Proteome of whole semen from healthy adult men with no history of COVID-19 [1-390 of 781]

Semen was collected from fertile men who were seronegative for SARS-CoV-2 and had normal semen parameters. These men served as controls in a study of semen from men who had recovered from COVID-19. Samples were liquefied and heat-treated at 56 °C before proteins were extracted. Semen is a mixture of sperm with secretions from the testis, epididymis, seminal vesicles, prostate and bulbourethral glands.

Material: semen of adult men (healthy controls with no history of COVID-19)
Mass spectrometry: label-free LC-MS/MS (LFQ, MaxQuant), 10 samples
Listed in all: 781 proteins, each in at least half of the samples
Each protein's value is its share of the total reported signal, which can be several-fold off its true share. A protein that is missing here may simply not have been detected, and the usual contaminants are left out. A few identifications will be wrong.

1. SEMG1 – Semenogelin-1 — 270000 ppm
2. SEMG2 – Semenogelin-2 — 260000 ppm
3. ACP3 – Prostatic acid phosphatase — 70000 ppm
4. KLK3 – Prostate-specific antigen — 62000 ppm
5. LTF – Lactotransferrin — 57000 ppm
6. ALB – Albumin — 51000 ppm
7. CLU – Clusterin — 35000 ppm
8. FN1 – Fibronectin — 25000 ppm
9. MUC6 – Mucin-6 — 17000 ppm
10. AZGP1 – Zinc-alpha-2-glycoprotein — 12000 ppm
11. NPC2 – NPC intracellular cholesterol transporter 2 — 7200 ppm
12. LGALS3BP – Galectin-3-binding protein — 5300 ppm
13. CRISP1 – Cysteine-rich secretory protein 1 — 5000 ppm
14. ECM1 – Extracellular matrix protein 1 — 4700 ppm
15. PSAP – Prosaposin — 4500 ppm
16. PAEP – Glycodelin — 4300 ppm
17. PGC – Gastricsin — 4300 ppm
18. CPE – Carboxypeptidase E — 3800 ppm
19. IGHG1 – Immunoglobulin gamma-1 heavy chain — 3400 ppm
20. TIMP1 – Metalloproteinase inhibitor 1 — 3200 ppm
21. SERPINA1 – Alpha-1-antitrypsin — 3100 ppm
22. B2M – Beta-2-microglobulin — 3000 ppm
23. TF – Serotransferrin — 2800 ppm
24. MSMB – Beta-microseminoprotein — 2800 ppm
25. ANPEP – Aminopeptidase N — 2600 ppm
26. SERPINA5 – Plasma serine protease inhibitor — 2300 ppm
27. ACTG1 – Actin, cytoplasmic 2 — 2000 ppm
28. WFDC2 – WAP four-disulfide core domain protein 2 — 1500 ppm
29. IGKC – Immunoglobulin kappa constant — 1400 ppm
30. CST3 – Cystatin-C — 1300 ppm
31. CD177 – CD177 antigen — 1100 ppm
32. TGM4 – Protein-glutamine gamma-glutamyltransferase 4 — 1100 ppm
33. NUCB2 – Nucleobindin-2 — 1000 ppm
34. LPL – Lipoprotein lipase — 990 ppm
35. IGLC3/IGLC2 – Immunoglobulin lambda constant 3 — 930 ppm
36. QSOX1 – Sulfhydryl oxidase 1 — 920 ppm
37. RNASE1 – Ribonuclease pancreatic — 900 ppm
38. MME – Neprilysin — 890 ppm
39. RNASET2 – Ribonuclease T2 — 890 ppm
40. KLK2 – Kallikrein-2 — 870 ppm
41. GAPDH – Glyceraldehyde-3-phosphate dehydrogenase — 830 ppm
42. TPI1 – Triosephosphate isomerase — 810 ppm
43. SORD – Sorbitol dehydrogenase — 790 ppm
44. HSP90AA1 – Heat shock protein HSP 90-alpha — 790 ppm
45. CNDP2 – Cytosolic non-specific dipeptidase — 770 ppm
46. IGHG2 – Immunoglobulin heavy constant gamma 2 — 770 ppm
47. FCGBP – IgGFc-binding protein — 750 ppm
48. SLPI – Antileukoproteinase — 670 ppm
49. DPP4 – Dipeptidyl peptidase 4 — 670 ppm
50. HPX – Hemopexin — 650 ppm
51. CKB – Creatine kinase B-type — 640 ppm
52. LDHC – L-lactate dehydrogenase C chain — 640 ppm
53. HEXB – Beta-hexosaminidase subunit beta — 640 ppm
54. IDH1 – Isocitrate dehydrogenase [NADP] cytoplasmic — 630 ppm
55. PARK7 – Parkinson disease protein 7 — 630 ppm
56. APOH – Beta-2-glycoprotein 1 — 620 ppm
57. CTSD – Cathepsin D — 610 ppm
58. VWA1 – von Willebrand factor A domain-containing protein 1 — 580 ppm
59. PRSS8 – Prostasin — 580 ppm
60. TUBB4B – Tubulin beta-4B chain — 580 ppm
61. LAMA5 – Laminin subunit alpha-5 — 570 ppm
62. ALDOA – Fructose-bisphosphate aldolase A — 550 ppm
63. ENO1 – Alpha-enolase — 540 ppm
64. LCP1 – Plastin-2 — 510 ppm
65. IGHA1 – Immunoglobulin heavy constant alpha 1 — 490 ppm
66. PPIB – Peptidyl-prolyl cis-trans isomerase B — 490 ppm
67. BASP1 – Brain acid soluble protein 1 — 470 ppm
68. PTGDS – Prostaglandin-H2 D-isomerase — 460 ppm
69. SOD1 – Superoxide dismutase [Cu-Zn] — 460 ppm
70. SIL1 – Nucleotide exchange factor SIL1 — 450 ppm
71. COL11A2 – Collagen alpha-2(XI) chain — 450 ppm, seen in 9 of 10
72. HSPA1B/HSPA1A – Heat shock 70 kDa protein 1B — 440 ppm
73. CD9 – CD9 antigen — 430 ppm
74. ACE – Angiotensin-converting enzyme — 430 ppm
75. TPP1 – Tripeptidyl-peptidase 1 — 420 ppm
76. LAMB2 – Laminin subunit beta-2 — 420 ppm
77. PEBP1 – Phosphatidylethanolamine-binding protein 1 — 410 ppm
78. HSPA5 – Endoplasmic reticulum chaperone BiP — 410 ppm
79. PLA1A – Phospholipase A1 member A — 410 ppm
80. EEF1A1/EEF1A1P5 – Elongation factor 1-alpha 1 — 400 ppm
81. PKM – Pyruvate kinase PKM — 390 ppm
82. PGK1 – Phosphoglycerate kinase 1 — 390 ppm
83. TUBA1C – Tubulin alpha-1C chain — 380 ppm
84. ORM1 – Alpha-1-acid glycoprotein 1 — 370 ppm
85. SOD3 – Extracellular superoxide dismutase [Cu-Zn] — 360 ppm
86. PIGR – Polymeric immunoglobulin receptor — 360 ppm
87. CAMP – Cathelicidin antimicrobial peptide — 360 ppm
88. ANXA1 – Annexin A1 — 350 ppm
89. FSTL1 – Follistatin-related protein 1 — 350 ppm
90. MIF – Macrophage migration inhibitory factor — 350 ppm
91. KLK11 – Kallikrein-11 — 330 ppm
92. H2AC1 – Histone H2A type 1-A — 330 ppm
93. HSPA2 – Heat shock-related 70 kDa protein 2 — 330 ppm
94. CST4 – Cystatin-S — 330 ppm
95. ELSPBP1 – Epididymal sperm-binding protein 1 — 320 ppm
96. ANXA2/ANXA2P2 – Annexin A2 — 320 ppm
97. CRTAC1 – Cartilage acidic protein 1 — 310 ppm
98. AKAP4 – A-kinase anchor protein 4 — 310 ppm
99. LSAMP – Limbic system-associated membrane protein — 310 ppm
100. CIP2A – Protein CIP2A — 300 ppm, seen in 7 of 10
101. CD59 – CD59 glycoprotein — 300 ppm
102. PEBP4 – Phosphatidylethanolamine-binding protein 4 — 300 ppm
103. MSLN – Mesothelin — 290 ppm
104. GAA – Lysosomal alpha-glucosidase — 290 ppm
105. REG3G – Regenerating islet-derived protein 3-gamma — 290 ppm
106. FASN – Fatty acid synthase — 290 ppm
107. YWHAZ – 14-3-3 protein zeta/delta — 280 ppm
108. HSPB1 – Heat shock protein beta-1 — 280 ppm
109. PRDX1 – Peroxiredoxin-1 — 280 ppm
110. TIMP2 – Metalloproteinase inhibitor 2 — 270 ppm
111. CDH1 – Cadherin-1 — 270 ppm
112. ANXA5 – Annexin A5 — 270 ppm
113. CTSB – Cathepsin B — 270 ppm
114. PRDX6 – Peroxiredoxin-6 — 260 ppm
115. MATN2 – Matrilin-2 — 260 ppm
116. UBA52/RPS27A/UBB/… – Ubiquitin-ribosomal protein eL40 fusion protein — 260 ppm
117. TMPRSS2 – Transmembrane protease serine 2 — 260 ppm
118. SERPINF2 – Alpha-2-antiplasmin — 250 ppm
119. PDCD6IP – Programmed cell death 6-interacting protein — 250 ppm
120. LRG1 – Leucine-rich alpha-2-glycoprotein — 250 ppm
121. GLO1 – Lactoylglutathione lyase — 250 ppm
122. GGT1/GGT3P/GGT2P – Glutathione hydrolase 1 proenzyme — 240 ppm
123. CFL1 – Cofilin-1 — 240 ppm
124. GSTP1 – Glutathione S-transferase P — 240 ppm
125. SERPING1 – Plasma protease C1 inhibitor — 240 ppm
126. LGMN – Legumain — 230 ppm
127. PDIA3 – Protein disulfide-isomerase A3 — 230 ppm
128. NUCB1 – Nucleobindin-1 — 230 ppm
129. CPZ – Carboxypeptidase Z — 230 ppm
130. MMP2 – 72 kDa type IV collagenase — 220 ppm
131. PTPRS – Receptor-type tyrosine-protein phosphatase S — 220 ppm
132. ACR – Acrosin — 220 ppm
133. SYNE1 – Nesprin-1 — 210 ppm
134. ANXA3 – Annexin A3 — 210 ppm
135. CRISPLD2 – Cysteine-rich secretory protein LCCL domain-containing 2 — 200 ppm
136. HSP90B1 – Endoplasmin — 200 ppm
137. ADAMTS1 – A disintegrin and metalloproteinase with thrombospondin motifs 1 — 200 ppm
138. PSCA – Prostate stem cell antigen — 200 ppm, seen in 7 of 10
139. ORM2 – Alpha-1-acid glycoprotein 2 — 200 ppm
140. CALM3/CALM2/CALM1 – Calmodulin-3 — 200 ppm
141. FUCA1 – Tissue alpha-L-fucosidase — 200 ppm
142. CUTA – Protein CutA — 190 ppm
143. PRDX2 – Peroxiredoxin-2 — 190 ppm
144. RNASE4 – Ribonuclease 4 — 190 ppm
145. C3 – Complement C3 — 190 ppm
146. ASAH1 – Acid ceramidase — 190 ppm
147. PDE5A – cGMP-specific 3',5'-cyclic phosphodiesterase — 190 ppm
148. SDCBP – Syntenin-1 — 180 ppm
149. MGAM – Maltase-glucoamylase — 180 ppm
150. PPIA – Peptidyl-prolyl cis-trans isomerase A — 180 ppm
151. CFB – Complement factor B — 180 ppm
152. LDHA – L-lactate dehydrogenase A chain — 180 ppm
153. CD38 – ADP-ribosyl cyclase/cyclic ADP-ribose hydrolase 1 — 180 ppm
154. IGHG4 – Immunoglobulin heavy constant gamma 4 — 180 ppm
155. CPM – Carboxypeptidase M — 180 ppm
156. CALR – Calreticulin — 180 ppm
157. HEXA – Beta-hexosaminidase subunit alpha — 170 ppm
158. GLA – Alpha-galactosidase A — 170 ppm
159. LAMC1 – Laminin subunit gamma-1 — 170 ppm
160. COL18A1 – Collagen alpha-1(XVIII) chain — 170 ppm
161. AKR1B1 – Aldo-keto reductase family 1 member B1 — 170 ppm
162. MXRA5 – Matrix-remodeling-associated protein 5 — 170 ppm
163. H2BC1 – Histone H2B type 1-A — 170 ppm
164. ACTN4 – Alpha-actinin-4 — 160 ppm
165. TWSG1 – Twisted gastrulation protein homolog 1 — 160 ppm
166. GANAB – Neutral alpha-glucosidase AB — 160 ppm
167. RAB1B/RAB1C/RAB1A – Ras-related protein Rab-1B — 160 ppm
168. AGRN – Agrin — 160 ppm
169. IGF2R – Cation-independent mannose-6-phosphate receptor — 160 ppm
170. SERPINA3 – Alpha-1-antichymotrypsin — 160 ppm
171. HSP90AB1 – Heat shock protein HSP 90-beta — 160 ppm
172. MDH1 – Malate dehydrogenase, cytoplasmic — 160 ppm
173. C4A – Complement C4-A — 150 ppm
174. AGT – Angiotensinogen — 140 ppm
175. TUBA3C/TUBA3D/TUBA3E – Tubulin alpha-3C chain — 140 ppm
176. TSPAN1 – Tetraspanin-1 — 140 ppm
177. APCS – Serum amyloid P-component — 140 ppm
178. CRISP3 – Cysteine-rich secretory protein 3 — 140 ppm
179. ACRBP – Acrosin-binding protein — 140 ppm
180. PLA2G2A – Phospholipase A2, membrane associated — 140 ppm
181. HSPA8 – Heat shock cognate 71 kDa protein — 130 ppm
182. NEU1 – Sialidase-1 — 130 ppm
183. RAB3D – Ras-related protein Rab-3D — 130 ppm
184. AOC1 – Diamine oxidase [copper-containing] — 130 ppm
185. CES5A – Carboxylesterase 5A — 130 ppm
186. HSPA13 – Heat shock 70 kDa protein 13 — 130 ppm
187. CNP – 2',3'-cyclic-nucleotide 3'-phosphodiesterase — 130 ppm
188. SDF4 – 45 kDa calcium-binding protein — 130 ppm
189. IGFBP2 – Insulin-like growth factor-binding protein 2 — 130 ppm
190. GLG1 – Golgi apparatus protein 1 — 120 ppm
191. EZR – Ezrin — 120 ppm
192. IGHG3 – Immunoglobulin heavy constant gamma 3 — 120 ppm
193. GC – Vitamin D-binding protein — 120 ppm
194. VCP – Transitional endoplasmic reticulum ATPase — 120 ppm
195. SIAE – Sialate O-acetylesterase — 120 ppm
196. GPI – Glucose-6-phosphate isomerase — 110 ppm
197. LIPG – Endothelial lipase — 110 ppm
198. FOLH1 – Glutamate carboxypeptidase 2 — 110 ppm
199. DNAJC3 – DnaJ homolog subfamily C member 3 — 110 ppm
200. APP – Amyloid-beta precursor protein — 110 ppm
201. H4C1 – Histone H4 — 110 ppm
202. IGFBP4 – Insulin-like growth factor-binding protein 4 — 110 ppm
203. HYOU1 – Hypoxia up-regulated protein 1 — 110 ppm
204. PLOD1 – Procollagen-lysine,2-oxoglutarate 5-dioxygenase 1 — 110 ppm
205. FAM3B – Protein FAM3B — 110 ppm
206. GDI2 – Rab GDP dissociation inhibitor beta — 110 ppm
207. GSTM3 – Glutathione S-transferase Mu 3 — 100 ppm
208. PRKAR2A – cAMP-dependent protein kinase type II-alpha regulatory subunit — 100 ppm
209. MUC5B – Mucin-5B — 100 ppm
210. ATRN – Attractin — 100 ppm
211. PGAM1 – Phosphoglycerate mutase 1 — 98 ppm
212. B4GALT1 – Beta-1,4-galactosyltransferase 1 — 98 ppm
213. SLC44A4 – Choline transporter-like protein 4 — 97 ppm
214. OS9 – Protein OS-9 — 94 ppm
215. TTR – Transthyretin — 93 ppm
216. MENT – Protein MENT — 93 ppm
217. CLIC1 – Chloride intracellular channel protein 1 — 93 ppm
218. SPANXB1 – Sperm protein associated with the nucleus on the X chromosome B1 — 92 ppm
219. AHSG – Alpha-2-HS-glycoprotein — 92 ppm
220. GOLM1 – Golgi membrane protein 1 — 92 ppm
221. YWHAE – 14-3-3 protein epsilon — 91 ppm
222. A2M – Alpha-2-macroglobulin — 91 ppm
223. LDHB – L-lactate dehydrogenase B chain — 90 ppm
224. DBI – Acyl-CoA-binding protein — 90 ppm
225. ANG – Angiogenin — 89 ppm
226. SPINK2 – Serine protease inhibitor Kazal-type 2 — 89 ppm, seen in 9 of 10
227. ARHGDIA – Rho GDP-dissociation inhibitor 1 — 88 ppm
228. NAGLU – Alpha-N-acetylglucosaminidase — 87 ppm
229. IPO5 – Importin-5 — 86 ppm, seen in 8 of 10
230. GOT1 – Aspartate aminotransferase, cytoplasmic — 86 ppm
231. PFN1 – Profilin-1 — 86 ppm
232. DPP7 – Dipeptidyl peptidase 2 — 85 ppm
233. PRDX5 – Peroxiredoxin-5, mitochondrial — 85 ppm
234. CTSL – Procathepsin L — 84 ppm
235. SCPEP1 – Retinoid-inducible serine carboxypeptidase — 84 ppm
236. MYH9 – Myosin-9 — 82 ppm
237. ARSA – Arylsulfatase A — 82 ppm
238. VTN – Vitronectin — 81 ppm
239. DCXR – L-xylulose reductase — 81 ppm
240. NBL1 – Neuroblastoma suppressor of tumorigenicity 1 — 81 ppm, seen in 9 of 10
241. UBA1 – Ubiquitin-like modifier-activating enzyme 1 — 80 ppm
242. ADAM10 – Disintegrin and metalloproteinase domain-containing protein 10 — 79 ppm
243. LAMP2 – Lysosome-associated membrane glycoprotein 2 — 79 ppm
244. CD81 – CD81 antigen — 78 ppm
245. BTD – Biotinidase — 78 ppm
246. RAB27B – Ras-related protein Rab-27B — 77 ppm
247. EDDM3B – Epididymal secretory protein E3-beta — 77 ppm, seen in 8 of 10
248. PGK2 – Phosphoglycerate kinase 2 — 77 ppm
249. S100A11 – Protein S100-A11 — 76 ppm
250. ZPBP – Zona pellucida-binding protein 1 — 75 ppm, seen in 8 of 10
251. CCT8 – T-complex protein 1 subunit theta — 74 ppm, seen in 9 of 10
252. DNASE2 – Deoxyribonuclease-2-alpha — 73 ppm
253. GDF15 – Growth/differentiation factor 15 — 73 ppm
254. ADGRG2 – Adhesion G-protein coupled receptor G2 — 73 ppm, seen in 9 of 10
255. ALDH1A1 – Aldehyde dehydrogenase 1A1 — 72 ppm, seen in 9 of 10
256. DPEP3 – Dipeptidase 3 — 72 ppm
257. GSN – Gelsolin — 71 ppm
258. P4HB – Protein disulfide-isomerase — 71 ppm
259. YWHAQ – 14-3-3 protein theta — 70 ppm
260. SMPD1 – Sphingomyelin phosphodiesterase — 70 ppm
261. FMOD – Fibromodulin — 70 ppm
262. GLB1 – Beta-galactosidase — 69 ppm
263. CANT1 – Soluble calcium-activated nucleotidase 1 — 68 ppm
264. SPOCK1 – Testican-1 — 67 ppm
265. CAP1 – Adenylyl cyclase-associated protein 1 — 67 ppm
266. RAB27A – Ras-related protein Rab-27A — 67 ppm
267. GAPDHS – Glyceraldehyde-3-phosphate dehydrogenase, testis-specific — 67 ppm, seen in 9 of 10
268. EEF2 – Elongation factor 2 — 66 ppm
269. PRCP – Lysosomal Pro-X carboxypeptidase — 66 ppm
270. PATE1 – Prostate and testis expressed protein 1 — 66 ppm
271. H3-3A – Histone H3.3 — 66 ppm
272. AKAP3 – A-kinase anchor protein 3 — 64 ppm
273. IMPA1 – Inositol monophosphatase 1 — 63 ppm
274. SPINT1 – Kunitz-type protease inhibitor 1 — 63 ppm
275. MINPP1 – Multiple inositol polyphosphate phosphatase 1 — 62 ppm
276. H2AC20/H2AC18 – Histone H2A type 2-C — 62 ppm
277. RAB3B – Ras-related protein Rab-3B — 62 ppm
278. DAG1 – Dystroglycan 1 — 60 ppm
279. CBR1 – Carbonyl reductase [NADPH] 1 — 60 ppm
280. CD14 – Monocyte differentiation antigen CD14 — 60 ppm
281. B4GALT5 – Beta-1,4-galactosyltransferase 5 — 60 ppm, seen in 9 of 10
282. ACLY – ATP-citrate synthase — 59 ppm
283. FBP1 – Fructose-1,6-bisphosphatase 1 — 58 ppm
284. PDIA6 – Protein disulfide-isomerase A6 — 57 ppm
285. APLP2 – Amyloid beta precursor like protein 2 — 57 ppm, seen in 9 of 10
286. CTBS – Di-N-acetylchitobiase — 56 ppm
287. CD109 – CD109 antigen — 56 ppm
288. LAMP1 – Lysosome-associated membrane glycoprotein 1 — 56 ppm
289. CLSTN1 – Calsyntenin-1 — 56 ppm
290. TXN – Thioredoxin — 56 ppm
291. GP2 – Pancreatic secretory granule membrane major glycoprotein GP2 — 55 ppm
292. CP – Ceruloplasmin — 55 ppm
293. SPON2 – Spondin-2 — 55 ppm, seen in 9 of 10
294. CTSF – Cathepsin F — 55 ppm
295. GAS6 – Growth arrest-specific protein 6 — 54 ppm
296. CTSH – Pro-cathepsin H — 54 ppm
297. CPQ – Carboxypeptidase Q — 54 ppm
298. GNPTG – N-acetylglucosamine-1-phosphotransferase subunit gamma — 54 ppm
299. LIFR – Leukemia inhibitory factor receptor — 52 ppm, seen in 8 of 10
300. ASRGL1 – Isoaspartyl peptidase/L-asparaginase — 51 ppm, seen in 8 of 10
301. NPNT – Nephronectin — 50 ppm
302. GM2A – Ganglioside GM2 activator — 49 ppm
303. SELENBP1 – Methanethiol oxidase — 49 ppm
304. RAD23B – UV excision repair protein RAD23 homolog B — 48 ppm
305. AKR1A1 – Aldo-keto reductase family 1 member A1 — 48 ppm
306. SFN – 14-3-3 protein sigma — 48 ppm
307. PI15 – Peptidase inhibitor 15 — 46 ppm, seen in 8 of 10
308. PSMA6 – Proteasome subunit alpha type-6 — 46 ppm, seen in 9 of 10
309. CA2 – Carbonic anhydrase 2 — 46 ppm
310. A1BG – Alpha-1B-glycoprotein — 46 ppm
311. CPVL – Probable serine carboxypeptidase CPVL — 44 ppm
312. TGFB1 – Transforming growth factor beta-1 proprotein — 44 ppm, seen in 8 of 10
313. PHGDH – D-3-phosphoglycerate dehydrogenase — 43 ppm
314. PSMA2 – Proteasome subunit alpha type-2 — 43 ppm
315. CCN3 – CCN family member 3 — 43 ppm
316. RAB2A – Ras-related protein Rab-2A — 43 ppm
317. PRDX4 – Peroxiredoxin-4 — 43 ppm, seen in 9 of 10
318. ALDH9A1 – 4-trimethylaminobutyraldehyde dehydrogenase — 42 ppm
319. COLEC12 – Collectin-12 — 42 ppm
320. SHISA5 – Protein shisa-5 — 42 ppm, seen in 9 of 10
321. ZG16B – Pancreatic adenocarcinoma up-regulated factor — 41 ppm, seen in 9 of 10
322. ACAT2 – Acetyl-CoA acetyltransferase, cytosolic — 41 ppm
323. PGD – 6-phosphogluconate dehydrogenase, decarboxylating — 41 ppm
324. ADH5 – Alcohol dehydrogenase class-3 — 40 ppm, seen in 9 of 10
325. CDC42 – Cell division control protein 42 homolog — 39 ppm
326. FBLN2 – Fibulin-2 — 39 ppm, seen in 8 of 10
327. CAND1 – Cullin-associated NEDD8-dissociated protein 1 — 39 ppm
328. HINT1 – Adenosine 5'-monophosphoramidase HINT1 — 39 ppm
329. RNH1 – Ribonuclease inhibitor — 38 ppm
330. SPESP1 – Sperm equatorial segment protein 1 — 38 ppm, seen in 8 of 10
331. PLOD2 – Procollagen-lysine,2-oxoglutarate 5-dioxygenase 2 — 38 ppm
332. CCT4 – T-complex protein 1 subunit delta — 38 ppm, seen in 9 of 10
333. CREG1 – Protein CREG1 — 38 ppm
334. PSMA7 – Proteasome subunit alpha type-7 — 38 ppm
335. DYNLL2 – Dynein light chain 2, cytoplasmic — 37 ppm, seen in 8 of 10
336. CRISPLD1 – Cysteine-rich secretory protein LCCL domain-containing 1 — 37 ppm
337. COL6A2 – Collagen alpha-2(VI) chain — 36 ppm, seen in 9 of 10
338. PTPRF – Receptor-type tyrosine-protein phosphatase F — 36 ppm, seen in 8 of 10
339. DOP1B – Protein DOP1B — 35 ppm
340. CTSZ – Cathepsin Z — 35 ppm
341. ERAP1 – Endoplasmic reticulum aminopeptidase 1 — 35 ppm, seen in 9 of 10
342. TFF3 – Trefoil factor 3 — 34 ppm, seen in 6 of 10
343. SERPINB6 – Serpin B6 — 34 ppm
344. SMS – Spermine synthase — 34 ppm
345. BPIFB2 – BPI fold-containing family B member 2 — 33 ppm, seen in 8 of 10
346. EDDM3A – Epididymal secretory protein E3-alpha — 33 ppm
347. SPACA3 – Sperm acrosome membrane-associated protein 3 — 33 ppm, seen in 8 of 10
348. GLOD4 – Glyoxalase domain-containing protein 4 — 32 ppm, seen in 9 of 10
349. LTBP3 – Latent-transforming growth factor beta-binding protein 3 — 32 ppm
350. GRN – Progranulin — 32 ppm, seen in 9 of 10
351. GSR – Glutathione reductase, mitochondrial — 31 ppm
352. DCDC2 – Doublecortin domain-containing protein 2 — 31 ppm, seen in 9 of 10
353. RHOA – Transforming protein RhoA — 30 ppm
354. AHCY – Adenosylhomocysteinase — 30 ppm
355. CCT2 – T-complex protein 1 subunit beta — 30 ppm
356. SERPINI1 – Neuroserpin — 30 ppm
357. DSC2 – Desmocollin-2 — 30 ppm, seen in 7 of 10
358. HTRA1 – Serine protease HTRA1 — 29 ppm
359. CA4 – Carbonic anhydrase 4 — 29 ppm
360. PDE3B – cGMP-inhibited 3',5'-cyclic phosphodiesterase 3B — 29 ppm, seen in 7 of 10
361. GLIPR2 – Golgi-associated plant pathogenesis-related protein 1 — 29 ppm, seen in 8 of 10
362. ALDOC – Fructose-bisphosphate aldolase C — 29 ppm
363. TEX101 – Testis-expressed protein 101 — 29 ppm, seen in 8 of 10
364. CLN5 – Bis(monoacylglycero)phosphate synthase CLN5 — 29 ppm, seen in 9 of 10
365. DDT/DDTL – D-dopachrome decarboxylase — 28 ppm
366. PNP – Purine nucleoside phosphorylase — 28 ppm, seen in 8 of 10
367. IL6ST – Interleukin-6 receptor subunit beta — 28 ppm
368. FLNB – Filamin-B — 28 ppm, seen in 9 of 10
369. GGH – Gamma-glutamyl hydrolase — 28 ppm
370. RNASE13 – Probable inactive ribonuclease-like protein 13 — 28 ppm, seen in 6 of 10
371. DEFB129 – Beta-defensin 129 — 28 ppm
372. SELENOP – Selenoprotein P — 28 ppm
373. CAPZA1 – F-actin-capping protein subunit alpha-1 — 28 ppm, seen in 9 of 10
374. YWHAG – 14-3-3 protein gamma — 27 ppm
375. HSPE1 – 10 kDa heat shock protein, mitochondrial — 27 ppm, seen in 9 of 10
376. TKFC – Triokinase/FMN cyclase — 27 ppm, seen in 7 of 10
377. MDH2 – Malate dehydrogenase, mitochondrial — 27 ppm
378. PSMB6 – Proteasome subunit beta type-6 — 27 ppm, seen in 9 of 10
379. TSPAN6 – Tetraspanin-6 — 26 ppm, seen in 8 of 10
380. FUT3/FUT5 – 3-galactosyl-N-acetylglucosaminide 4-alpha-L-fucosyltransferase FUT3 — 26 ppm, seen in 9 of 10
381. MANBA – Beta-mannosidase — 26 ppm
382. AGR2 – Anterior gradient protein 2 homolog — 26 ppm
383. CYB5R2 – NADH-cytochrome b5 reductase 2 — 26 ppm, seen in 9 of 10
384. PLOD3 – Multifunctional procollagen lysine hydroxylase and glycosyltransferase LH3 — 26 ppm
385. SERPINA4 – Kallistatin — 26 ppm
386. OLFM4 – Olfactomedin-4 — 26 ppm, seen in 9 of 10
387. EEF1G – Elongation factor 1-gamma — 25 ppm, seen in 9 of 10
388. NRP1 – Neuropilin-1 — 25 ppm
389. ANXA6 – Annexin A6 — 25 ppm
390. LGALS3 – Galectin-3 — 24 ppm

Semenogelin-1 and -2, the seminal-vesicle proteins that form the ejaculate coagulum, top the list. Prostatic secretory proteins such as prostatic acid phosphatase and prostate-specific antigen also rank high. Plasma proteins such as albumin, transferrin and immunoglobulins are present, while sperm-specific proteins such as AKAP4 rank well below the glandular secretions. Values are each protein's percentage share of the total protein signal, not absolute amounts.